Title: SAOUHSC_01174 3-dmu-9_3-mt domain-containing protein, Staphylococcus aureus [Q2G1U2]

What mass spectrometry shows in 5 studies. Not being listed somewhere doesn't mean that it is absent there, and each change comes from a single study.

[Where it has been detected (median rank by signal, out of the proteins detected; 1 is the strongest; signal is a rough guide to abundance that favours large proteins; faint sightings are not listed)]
* cultured cells	rank 810 of 1600 (4 studies, 740 to 960)

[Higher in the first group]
* Staphylococcus aureus NCTC 8325 cultures in exponential growth phase; 3.13 µM I16 vs DMSO, exponential phase: 1.6× (n=3)

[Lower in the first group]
* Staphylococcus aureus USA300 JE2 strains grown in Mueller-Hinton broth; monensin-resistant mutant 3 vs susceptible parent strain: 1.3× (n=2)